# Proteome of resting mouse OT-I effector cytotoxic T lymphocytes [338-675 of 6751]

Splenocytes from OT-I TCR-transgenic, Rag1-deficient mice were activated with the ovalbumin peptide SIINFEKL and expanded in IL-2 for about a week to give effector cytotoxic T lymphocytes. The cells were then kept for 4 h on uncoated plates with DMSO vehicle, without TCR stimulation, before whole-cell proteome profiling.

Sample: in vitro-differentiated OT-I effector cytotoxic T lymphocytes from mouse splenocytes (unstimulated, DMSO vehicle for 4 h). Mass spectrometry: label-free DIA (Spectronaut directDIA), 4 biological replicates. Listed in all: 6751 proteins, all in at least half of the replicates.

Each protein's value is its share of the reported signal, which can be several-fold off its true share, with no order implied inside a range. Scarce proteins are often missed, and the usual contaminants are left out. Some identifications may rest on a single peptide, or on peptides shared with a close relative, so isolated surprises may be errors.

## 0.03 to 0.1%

| gene | accession | description |
| --- | --- | --- |
| Aars1 | Q8BGQ7 | Alanine--tRNA ligase, cytoplasmic |
| Acadl | P51174 | Long-chain specific acyl-CoA dehydrogenase, mitochondrial |
| Acat1 | Q8QZT1 | Acetyl-CoA acetyltransferase, mitochondrial |
| Acot7 | Q91V12 | Cytosolic acyl coenzyme A thioester hydrolase |
| Aimp1 | P31230 | Aminoacyl tRNA synthase complex-interacting multifunctional protein 1 |
| Akr1b1 | P45376 | Aldo-keto reductase family 1 member B1 |
| Aldh5a1 | Q8BWF0 | Succinate-semialdehyde dehydrogenase, mitochondrial |
| Alyref | O08583 | THO complex subunit 4 |
| Anxa5 | P48036 | Annexin A5 |
| Arhgef1 | Q61210 | Rho guanine nucleotide exchange factor 1 |
| Arpc5 | Q9CPW4 | Actin-related protein 2/3 complex subunit 5 |
| Asns | Q61024 | Asparagine synthetase [glutamine-hydrolyzing] |
| Cand1 | Q6ZQ38 | Cullin-associated NEDD8-dissociated protein 1 |
| Capn2 | O08529 | Calpain-2 catalytic subunit |
| Capza1 | P47753 | F-actin-capping protein subunit alpha-1 |
| Capza2 | P47754 | F-actin-capping protein subunit alpha-2 |
| Casp8 | O89110 | Caspase-8 |
| Cbx3 | P23198 | Chromobox protein homolog 3 |
| Copa | Q8CIE6 | Coatomer subunit alpha |
| Copb1 | Q9JIF7 | Coatomer subunit beta |
| Copb2 | O55029 | Coatomer subunit beta' |
| Cotl1 | Q9CQI6 | Coactosin-like protein |
| Cse1l | Q9ERK4 | Exportin-2 |
| Ctsd | P18242 | Cathepsin D |
| Cyrib | Q921M7 | CYFIP-related Rac1 interactor B |
| Ddb1 | Q3U1J4 | DNA damage-binding protein 1 |
| Ddost | O54734 | Dolichyl-diphosphooligosaccharide--protein glycosyltransferase 48 kDa subunit |
| Ddx1 | Q91VR5 | ATP-dependent RNA helicase DDX1 |
| Dhx15 | O35286 | ATP-dependent RNA helicase DHX15 |
| Dock2 | Q8C3J5 | Dedicator of cytokinesis protein 2 |
| Dut | Q9CQ43 | Deoxyuridine 5'-triphosphate nucleotidohydrolase |
| Eef1b | O70251 | Elongation factor 1-beta |
| Eif2s2 | Q99L45 | Eukaryotic translation initiation factor 2 subunit 2 |
| Eif2s3y | Q9Z0N2 | Eukaryotic translation initiation factor 2 subunit 3, Y-linked |
| Eif3l | Q8QZY1 | Eukaryotic translation initiation factor 3 subunit L |
| Eif4g1 | Q6NZJ6 | Eukaryotic translation initiation factor 4 gamma 1 |
| Elavl1 | P70372 | ELAV-like protein 1 |
| Fau | P62862 | Ubiquitin-like FUBI-ribosomal protein eS30 fusion protein |
| Fdps | Q920E5 | Farnesyl pyrophosphate synthase |
| Fkbp4 | P30416 | Peptidyl-prolyl cis-trans isomerase FKBP4 |
| Flna | Q8BTM8 | Filamin-A |
| Fmnl1 | Q9JL26 | Formin-like protein 1 |
| Fubp1 | Q91WJ8 | Far upstream element-binding protein 1 |
| Fus | P56959 | RNA-binding protein FUS |
| G3bp1 | P97855 | Ras GTPase-activating protein-binding protein 1 |
| Galk1 | Q9R0N0 | Galactokinase |
| Gcn1 | E9PVA8 | Stalled ribosome sensor GCN1 |
| Gimap4 | Q99JY3 | GTPase IMAP family member 4 |
| Glud1 | P26443 | Glutamate dehydrogenase 1, mitochondrial |
| Gmps | Q3THK7 | GMP synthase [glutamine-hydrolyzing] |
| Gnai2 | P08752 | Guanine nucleotide-binding protein G(i) subunit alpha-2 |
| Gstp1 | P19157 | Glutathione S-transferase P 1 |
| H2ac21 | Q64522 | Histone H2A type 2-B |
| H2az1/H2az2 | P0C0S6 | Histone H2A.Z |
| Hcls1 | P49710 | Hematopoietic lineage cell-specific protein |
| Hnrnpd | Q60668 | Heterogeneous nuclear ribonucleoprotein D0 |
| Hnrnpr | Q8VHM5 | Heterogeneous nuclear ribonucleoprotein R |
| Hnrnpul2 | Q00PI9 | Heterogeneous nuclear ribonucleoprotein U-like protein 2 |
| Hp1bp3 | Q3TEA8 | Heterochromatin protein 1-binding protein 3 |
| Hprt1 | P00493 | Hypoxanthine-guanine phosphoribosyltransferase |
| Hyou1 | Q9JKR6 | Hypoxia up-regulated protein 1 |
| Iars1 | Q8BU30 | Isoleucine--tRNA ligase, cytoplasmic |
| Immt | Q8CAQ8 | MICOS complex subunit Mic60 |
| Ipo5 | Q8BKC5 | Importin-5 |
| Kars1 | Q99MN1 | Lysine--tRNA ligase |
| Larp1 | Q6ZQ58 | La-related protein 1 |
| Lig1 | P37913 | DNA ligase 1 |
| Lnpep | Q8C129 | Leucyl-cystinyl aminopeptidase |
| Lrpprc | Q6PB66 | Leucine-rich PPR motif-containing protein, mitochondrial |
| Lrrc59 | Q922Q8 | Leucine-rich repeat-containing protein 59 |
| Lsp1 | P19973 | Lymphocyte-specific protein 1 |
| Lta4h | P24527 | Leukotriene A-4 hydrolase |
| Macf1 | Q9QXZ0 | Microtubule-actin cross-linking factor 1, isoforms 1/2/3/4 |
| Matr3 | Q8K310 | Matrin-3 |
| Me2 | Q99KE1 | NAD-dependent malic enzyme, mitochondrial |
| Msh2 | P43247 | DNA mismatch repair protein Msh2 |
| Nme1 | P15532 | Nucleoside diphosphate kinase A |
| Nop58 | Q6DFW4 | Nucleolar protein 58 |
| Nucb1 | Q02819 | Nucleobindin-1 |
| Numa1 | E9Q7G0 | Nuclear mitotic apparatus protein 1 |
| Paics | Q9DCL9 | Bifunctional phosphoribosylaminoimidazole carboxylase/phosphoribosylaminoimidazole succinocarboxamide synthetase |
| Pak2 | Q8CIN4 | Serine/threonine-protein kinase PAK 2 |
| Ppa1 | Q9D819 | Inorganic pyrophosphatase |
| Ppp1cc | P63087 | Serine/threonine-protein phosphatase PP1-gamma catalytic subunit |
| Prdx2 | Q61171 | Peroxiredoxin-2 |
| Prdx6 | O08709 | Peroxiredoxin-6 |
| Prep | Q9QUR6 | Prolyl endopeptidase |
| Prmt1 | Q9JIF0 | Protein arginine N-methyltransferase 1 |
| Prpf19 | Q99KP6 | Pre-mRNA-processing factor 19 |
| Psma4 | Q9R1P0 | Proteasome subunit alpha type-4 |
| Psma6 | Q9QUM9 | Proteasome subunit alpha type-6 |
| Psma7 | Q9Z2U0 | Proteasome subunit alpha type-7 |
| Psmb1 | O09061 | Proteasome subunit beta type-1 |
| Psmc2 | P46471 | 26S proteasome regulatory subunit 7 |
| Psmc3 | O88685 | 26S proteasome regulatory subunit 6A |
| Psmc6 | P62334 | 26S proteasome regulatory subunit 10B |
| Psmd11 | Q8BG32 | 26S proteasome non-ATPase regulatory subunit 11 |
| Psmd2 | Q8VDM4 | 26S proteasome non-ATPase regulatory subunit 2 |
| Ptges3 | Q9R0Q7 | Prostaglandin E synthase 3 |
| Ptpn6 | P29351 | Tyrosine-protein phosphatase non-receptor type 6 |
| Rab13 | Q9DD03 | Ras-related protein Rab-13 |
| Rab7a | P51150 | Ras-related protein Rab-7a |
| Rac2 | Q05144 | Ras-related C3 botulinum toxin substrate 2 |
| Ranbp1 | P34022 | Ran-specific GTPase-activating protein |
| Ranbp2 | Q9ERU9 | E3 SUMO-protein ligase RanBP2 |
| Rbbp4 | Q60972 | Histone-binding protein RBBP4 |
| Rbm10 | Q99KG3 | RNA-binding protein 10 |
| Rbmx | Q9WV02 | RNA-binding motif protein, X chromosome |
| Rhoc | Q62159 | Rho-related GTP-binding protein RhoC |
| Rnh1 | Q91VI7 | Ribonuclease inhibitor |
| Rpl21 | O09167 | Large ribosomal subunit protein eL21 |
| Rpl32 | P62911 | Large ribosomal subunit protein eL32 |
| Rpl35 | Q6ZWV7 | Large ribosomal subunit protein uL29 |
| Rpl38 | Q9JJI8 | Large ribosomal subunit protein eL38 |
| Rpn2 | Q9DBG6 | Dolichyl-diphosphooligosaccharide--protein glycosyltransferase subunit 2 |
| Rps23 | P62267 | Small ribosomal subunit protein uS12 |
| Rps24 | P62849 | Small ribosomal subunit protein eS24 |
| Rps26 | P62855 | Small ribosomal subunit protein eS26 |
| Rsl1d1 | Q8BVY0 | Ribosomal L1 domain-containing protein 1 |
| Rtcb | Q99LF4 | RNA-splicing ligase RtcB homolog |
| Ruvbl1 | P60122 | RuvB-like 1 |
| S100a6 | P14069 | Protein S100-A6 |
| Samhd1 | Q60710 | Deoxynucleoside triphosphate triphosphohydrolase SAMHD1 |
| Septin1 | P42209 | Septin-1 |
| Septin7 | O55131 | Septin-7 |
| Sf3b2 | Q3UJB0 | Splicing factor 3B subunit 2 |
| Slc25a4 | P48962 | ADP/ATP translocase 1 |
| Slc3a2 | P10852 | Amino acid transporter heavy chain SLC3A2 |
| Smarca5 | Q91ZW3 | SWI/SNF-related matrix-associated actin-dependent regulator of chromatin subfamily A member 5 |
| Smchd1 | Q6P5D8 | Structural maintenance of chromosomes flexible hinge domain-containing protein 1 |
| Snrpb | P27048 | Small nuclear ribonucleoprotein-associated protein B |
| Snrpd2 | P62317 | Small nuclear ribonucleoprotein Sm D2 |
| Snrpd3 | P62320 | Small nuclear ribonucleoprotein Sm D3 |
| Snu13 | Q9D0T1 | NHP2-like protein 1 |
| Sptbn1 | Q62261 | Spectrin beta chain, non-erythrocytic 1 |
| Srm | Q64674 | Spermidine synthase |
| Srrm2 | Q8BTI8 | Serine/arginine repetitive matrix protein 2 |
| Srsf2 | Q62093 | Serine/arginine-rich splicing factor 2 |
| Srsf3 | P84104 | Serine/arginine-rich splicing factor 3 |
| Ssb | P32067 | Lupus La protein homolog |
| Supt16h | Q920B9 | FACT complex subunit SPT16 |
| Tardbp | Q921F2 | TAR DNA-binding protein 43 |
| Themis | Q8BGW0 | Protein THEMIS |
| Top2b | Q64511 | DNA topoisomerase 2-beta |
| Tpm4 | Q6IRU2 | Tropomyosin alpha-4 chain |
| Tpp2 | Q64514 | Tripeptidyl-peptidase 2 |
| Tpt1 | P63028 | Translationally-controlled tumor protein |
| Tuba4a | P68368 | Tubulin alpha-4A chain |
| Tubb6 | Q922F4 | Tubulin beta-6 chain |
| U2af2 | P26369 | Splicing factor U2AF 65 kDa subunit |
| Ube2l3 | P68037 | Ubiquitin-conjugating enzyme E2 L3 |
| Ube2v1 | Q9CZY3 | Ubiquitin-conjugating enzyme E2 variant 1 |
| Xpo1 | Q6P5F9 | Exportin-1 |
| Ywhah | P68510 | 14-3-3 protein eta |
| Ywhaq | P68254 | 14-3-3 protein theta |

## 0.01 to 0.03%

| symbol | accession | name |
| --- | --- | --- |
| Abce1 | P61222 | ATP-binding cassette sub-family E member 1 |
| Abcf1 | Q6P542 | ATP-binding cassette sub-family F member 1 |
| Acaca | Q5SWU9 | Acetyl-CoA carboxylase 1 |
| Acsl5 | Q8JZR0 | Long-chain-fatty-acid--CoA ligase 5 |
| Adh5 | P28474 | Alcohol dehydrogenase class-3 |
| Aldh9a1 | Q9JLJ2 | 4-trimethylaminobutyraldehyde dehydrogenase |
| Ap2b1 | Q9DBG3 | AP-2 complex subunit beta |
| Api5 | O35841 | Apoptosis inhibitor 5 |
| Aprt | P08030 | Adenine phosphoribosyltransferase |
| Arpc3 | Q9JM76 | Actin-related protein 2/3 complex subunit 3 |
| Atp2a2 | O55143 | Sarcoplasmic/endoplasmic reticulum calcium ATPase 2 |
| Atp5pd | Q9DCX2 | ATP synthase peripheral stalk subunit d, mitochondrial |
| Atp5po | Q9DB20 | ATP synthase peripheral stalk subunit OSCP, mitochondrial |
| Basp1 | Q91XV3 | Brain acid soluble protein 1 |
| Bsg | P18572 | Basigin |
| Btf3 | Q64152 | Transcription factor BTF3 |
| Bzw1 | Q9CQC6 | eIF5-mimic protein 2 |
| Casp3 | P70677 | Caspase-3 |
| Cdc37 | Q61081 | Hsp90 co-chaperone Cdc37 |
| Cdk1 | P11440 | Cyclin-dependent kinase 1 |
| Csde1 | Q91W50 | Cold shock domain-containing protein E1 |
| Cycs | P62897 | Cytochrome c, somatic |
| Dbnl | Q62418 | Drebrin-like protein |
| Dcps | Q9DAR7 | m7GpppX diphosphatase |
| Ddx39b | Q9Z1N5 | Spliceosome RNA helicase Ddx39b |
| Ddx46 | Q569Z5 | Probable ATP-dependent RNA helicase DDX46 |
| Dek | Q7TNV0 | Protein DEK |
| Dffa | O54786 | DNA fragmentation factor subunit alpha |
| Diaph1 | O08808 | Protein diaphanous homolog 1 |
| Dkc1 | Q9ESX5 | H/ACA ribonucleoprotein complex subunit DKC1 |
| Dnaja2 | Q9QYJ0 | DnaJ homolog subfamily A member 2 |
| Dock8 | Q8C147 | Dedicator of cytokinesis protein 8 |
| Eif3d | O70194 | Eukaryotic translation initiation factor 3 subunit D |
| Eif3i | Q9QZD9 | Eukaryotic translation initiation factor 3 subunit I |
| Eif4g2 | Q62448 | Eukaryotic translation initiation factor 4 gamma 2 |
| Erap1 | Q9EQH2 | Endoplasmic reticulum aminopeptidase 1 |
| Erp29 | P57759 | Endoplasmic reticulum resident protein 29 |
| Esd | Q9R0P3 | S-formylglutathione hydrolase |
| Etf1 | Q8BWY3 | Eukaryotic peptide chain release factor subunit 1 |
| Etfa | Q99LC5 | Electron transfer flavoprotein subunit alpha, mitochondrial |
| Etfb | Q9DCW4 | Electron transfer flavoprotein subunit beta |
| Fabp5 | Q05816 | Fatty acid-binding protein 5 |
| Farsb | Q9WUA2 | Phenylalanine--tRNA ligase beta subunit |
| Fh | P97807 | Fumarate hydratase, mitochondrial |
| Fkbp1a | P26883 | Peptidyl-prolyl cis-trans isomerase FKBP1A |
| Fkbp3 | Q62446 | Peptidyl-prolyl cis-trans isomerase FKBP3 |
| Flii | Q9JJ28 | Protein flightless-1 homolog |
| Gm2a | Q60648 | Ganglioside GM2 activator |
| Gnb1 | P62874 | Guanine nucleotide-binding protein G(I)/G(S)/G(T) subunit beta-1 |
| Got1 | P05201 | Aspartate aminotransferase, cytoplasmic |
| Gpd2 | Q64521 | Glycerol-3-phosphate dehydrogenase, mitochondrial |
| Gsn | P13020 | Gelsolin |
| Gvin1 | Q80SU7 | Interferon-induced very large GTPase 1 |
| Hadha | Q8BMS1 | Trifunctional enzyme subunit alpha, mitochondrial |
| Hars1 | Q61035 | Histidine--tRNA ligase, cytoplasmic |
| Hcfc1 | Q61191 | Host cell factor 1 |
| Hdac1 | O09106 | Histone deacetylase 1 |
| Hdlbp | Q8VDJ3 | Vigilin |
| Heatr1 | G3X9B1 | HEAT repeat-containing 1 |
| Hint1 | P70349 | Adenosine 5'-monophosphoramidase HINT1 |
| Hmgcs1 | Q8JZK9 | Hydroxymethylglutaryl-CoA synthase, cytoplasmic |
| Hnrnpa0 | Q9CX86 | Heterogeneous nuclear ribonucleoprotein A0 |
| Idh3a | Q9D6R2 | Isocitrate dehydrogenase [NAD] subunit alpha, mitochondrial |
| Inpp5d | Q9ES52 | Phosphatidylinositol 3,4,5-trisphosphate 5-phosphatase 1 |
| Ipo7 | Q9EPL8 | Importin-7 |
| Khdrbs1 | Q60749 | KH domain-containing, RNA-binding, signal transduction-associated protein 1 |
| Kifc1 | Q9QWT9 | Kinesin-like protein KIFC1 |
| Lgals3 | P16110 | Galectin-3 |
| Map3k19 | E9Q3S4 | Mitogen-activated protein kinase kinase kinase 19 |
| Mark2 | Q05512 | Serine/threonine-protein kinase MARK2 |
| Msto1 | Q2YDW2 | Protein misato homolog 1 |
| Mta2 | Q9R190 | Metastasis-associated protein MTA2 |
| Mtap | Q9CQ65 | S-methyl-5'-thioadenosine phosphorylase |
| Myl6 | Q60605 | Myosin light polypeptide 6 |
| Naca | P70670 | Nascent polypeptide-associated complex subunit alpha, muscle-specific form |
| Nampt | Q99KQ4 | Nicotinamide phosphoribosyltransferase |
| Nap1l1 | P28656 | Nucleosome assembly protein 1-like 1 |
| Nap1l4 | Q78ZA7 | Nucleosome assembly protein 1-like 4 |
| Nasp | Q99MD9 | Nuclear autoantigenic sperm protein |
| Nat10 | Q8K224 | RNA cytidine acetyltransferase |
| Ncapd2 | Q8K2Z4 | Condensin complex subunit 1 |
| Nfkb1 | P25799 | Nuclear factor NF-kappa-B p105 subunit |
| Npepps | Q11011 | Puromycin-sensitive aminopeptidase |
| Nudc | O35685 | Nuclear migration protein nudC |
| Nudcd2 | Q9CQ48 | NudC domain-containing protein 2 |
| Nup155 | Q99P88 | Nuclear pore complex protein Nup155 |
| Nup205 | B9EJ54 | MCG21756, isoform CRA_b |
| Nup93 | Q8BJ71 | Nuclear pore complex protein Nup93 |
| Nup98 | Q6PFD9 | Nuclear pore complex protein Nup98-Nup96 |
| Ogdh | Q60597 | 2-oxoglutarate dehydrogenase complex component E1 |
| Ostf1 | Q62422 | Osteoclast-stimulating factor 1 |
| Pafah1b1 | P63005 | Platelet-activating factor acetylhydrolase IB subunit beta |
| Parp1 | P11103 | Poly [ADP-ribose] polymerase 1 |
| Pc | Q05920 | Pyruvate carboxylase, mitochondrial |
| Pds5a | Q6A026 | Sister chromatid cohesion protein PDS5 homolog A |
| Pfas | Q5SUR0 | Phosphoribosylformylglycinamidine synthase |
| Pi4ka | E9Q3L2 | Phosphatidylinositol 4-kinase alpha |
| Pold1 | P52431 | DNA polymerase delta catalytic subunit |
| Ppid | Q9CR16 | Peptidyl-prolyl cis-trans isomerase D |
| Ppp2ca | P63330 | Serine/threonine-protein phosphatase 2A catalytic subunit alpha isoform |
| Prdx3 | P20108 | Thioredoxin-dependent peroxide reductase, mitochondrial |
| Prdx4 | O08807 | Peroxiredoxin-4 |
| Prkcsh | O08795 | Glucosidase 2 subunit beta |
| Prmt5 | Q8CIG8 | Protein arginine N-methyltransferase 5 |
| Prps1 | Q9D7G0 | Ribose-phosphate pyrophosphokinase 1 |
| Psma2 | P49722 | Proteasome subunit alpha type-2 |
| Psma3 | O70435 | Proteasome subunit alpha type-3 |
| Psma5 | Q9Z2U1 | Proteasome subunit alpha type-5 |
| Psmb2 | Q9R1P3 | Proteasome subunit beta type-2 |
| Psmb4 | P99026 | Proteasome subunit beta type-4 |
| Psmb8 | P28063 | Proteasome subunit beta type-8 |
| Psmc1 | P62192 | 26S proteasome regulatory subunit 4 |
| Psmc4 | P54775 | 26S proteasome regulatory subunit 6B |
| Psmc5 | P62196 | 26S proteasome regulatory subunit 8 |
| Psmd13 | Q9WVJ2 | 26S proteasome non-ATPase regulatory subunit 13 |
| Psmd3 | P14685 | 26S proteasome non-ATPase regulatory subunit 3 |
| Psmd6 | Q99JI4 | 26S proteasome non-ATPase regulatory subunit 6 |
| Puf60 | Q3UEB3 | Poly(U)-binding-splicing factor PUF60 |
| Pygb | Q8CI94 | Glycogen phosphorylase, brain form |
| Qars1 | Q8BML9 | Glutamine--tRNA ligase |
| Rab11b | P46638 | Ras-related protein Rab-11B |
| Rab1a | P62821 | Ras-related protein Rab-1A |
| Rab37 | Q9JKM7 | Ras-related protein Rab-37 |
| Raly | Q64012 | RNA-binding protein Raly |
| Rangap1 | P46061 | Ran GTPase-activating protein 1 |
| Rap1a | P62835 | Ras-related protein Rap-1A |
| Rbm14 | Q8C2Q3 | RNA-binding protein 14 |
| Rbm3 | O89086 | RNA-binding protein 3 |
| Rpl29 | P47915 | Large ribosomal subunit protein eL29 |
| Rpl36 | P47964 | Large ribosomal subunit protein eL36 |
| Rpl36a | P83882 | Large ribosomal subunit protein eL42 |
| Rplp1 | P47955 | Large ribosomal subunit protein P1 |
| Rrbp1 | Q99PL5 | Ribosome-binding protein 1 |
| Rrm1 | P07742 | Ribonucleoside-diphosphate reductase large subunit |
| Sae1 | Q9R1T2 | SUMO-activating enzyme subunit 1 |
| Sarnp | Q9D1J3 | SAP domain-containing ribonucleoprotein |
| Sdha | Q8K2B3 | Succinate dehydrogenase [ubiquinone] flavoprotein subunit, mitochondrial |
| Selenbp1 | P17563 | Methanethiol oxidase |
| Septin11 | Q8C1B7 | Septin-11 |
| Sf3a1 | Q8K4Z5 | Splicing factor 3A subunit 1 |
| Sh3bgrl3 | Q91VW3 | SH3 domain-binding glutamic acid-rich-like protein 3 |
| Sh3bp1 | P55194 | SH3 domain-binding protein 1 |
| Slc2a3 | P32037 | Solute carrier family 2, facilitated glucose transporter member 3 |
| Smc1a | Q9CU62 | Structural maintenance of chromosomes protein 1A |
| Smc3 | Q9CW03 | Structural maintenance of chromosomes protein 3 |
| Smc4 | Q8CG47 | Structural maintenance of chromosomes protein 4 |
| Snrnp70 | Q62376 | U1 small nuclear ribonucleoprotein 70 kDa |
| Snrpa | Q62189 | U1 small nuclear ribonucleoprotein A |
| Snrpe | P62305 | Small nuclear ribonucleoprotein E |
| Srrt | Q99MR6 | Serrate RNA effector molecule homolog |
| Srsf4 | Q8VE97 | Serine/arginine-rich splicing factor 4 |
| Srsf7 | Q8BL97 | Serine/arginine-rich splicing factor 7 |
| Ssr4 | Q62186 | Translocon-associated protein subunit delta |
| Ssrp1 | Q08943 | FACT complex subunit SSRP1 |
| St13 | Q99L47 | Hsc70-interacting protein |
| Stat3 | P42227 | Signal transducer and activator of transcription 3 |
| Taf15 | Q8BQ46 | TAF15 RNA polymerase II, TATA box binding protein (TBP)-associated factor |
| Taldo1 | Q93092 | Transaldolase |
| Tap1 | P21958 | Antigen peptide transporter 1 |
| Tap2 | P36371 | Antigen peptide transporter 2 |
| Tars1 | Q9D0R2 | Threonine--tRNA ligase 1, cytoplasmic |
| Thrap3 | Q569Z6 | Thyroid hormone receptor-associated protein 3 |
| Tmod3 | Q9JHJ0 | Tropomodulin-3 |
| Tnpo1 | Q8BFY9 | Transportin-1 |
| Trap1 | Q9CQN1 | Heat shock protein 75 kDa, mitochondrial |
| Tuba1c | P68373 | Tubulin alpha-1C chain |
| Tubb3 | Q9ERD7 | Tubulin beta-3 chain |
| Tufm | Q8BFR5 | Elongation factor Tu, mitochondrial |
| Txnl1 | Q8CDN6 | Thioredoxin-like protein 1 |
| Uba2 | Q9Z1F9 | SUMO-activating enzyme subunit 2 |
| Ube2d3/Ube2d2 | P61079 | Ubiquitin-conjugating enzyme E2 D3 |
| Ube2i | P63280 | SUMO-conjugating enzyme UBC9 |
| Ube2n | P61089 | Ubiquitin-conjugating enzyme E2 N |
| Uggt1 | Q6P5E4 | UDP-glucose:glycoprotein glucosyltransferase 1 |
| Umps | P13439 | Uridine 5'-monophosphate synthase |
| Upf1 | Q9EPU0 | Regulator of nonsense transcripts 1 |
| Usp5 | P56399 | Ubiquitin carboxyl-terminal hydrolase 5 |
| Vasp | P70460 | Vasodilator-stimulated phosphoprotein |
| Vdac3 | Q60931 | Non-selective voltage-gated ion channel VDAC3 |
| Yars1 | Q91WQ3 | Tyrosine--tRNA ligase, cytoplasmic |
| Ybx3 | Q9JKB3 | Y-box-binding protein 3 |
| Ywhag | P61982 | 14-3-3 protein gamma |
| Zap70 | P43404 | Tyrosine-protein kinase ZAP-70 |